**ACIN1 – Apoptotic chromatin condensation inducer 1, Chlorocebus sabaeus**

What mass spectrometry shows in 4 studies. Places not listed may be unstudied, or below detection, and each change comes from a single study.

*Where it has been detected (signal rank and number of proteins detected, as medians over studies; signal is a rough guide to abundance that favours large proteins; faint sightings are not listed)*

• Vero E6 cells (Chlorocebus sabaeus with Severe acute respiratory syndrome coronavirus 2) — #610 of 4400 (3 studies, 410 to 700)
• COS-7 cells — #850 of 7900 (1 study)
• Vero E6 cells — #720 of 5100 (2 studies, 430 to 1000)